A0A287LZY0 (Uncharacterized protein) in Hordeum vulgare

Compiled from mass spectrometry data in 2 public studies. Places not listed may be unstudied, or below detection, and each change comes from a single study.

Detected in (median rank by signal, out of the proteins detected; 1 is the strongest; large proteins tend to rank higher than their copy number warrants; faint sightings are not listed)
- shoot; #17 of 1800 (1 study)
- root; #20 of 1900 (1 study)

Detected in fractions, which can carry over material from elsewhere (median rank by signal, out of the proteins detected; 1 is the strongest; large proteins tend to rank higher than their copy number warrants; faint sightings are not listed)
- root tip, chromosomes; #57 of 3400 (1 study)
- root tip, chromosome-depleted fraction; #1200 of 4200 (1 study)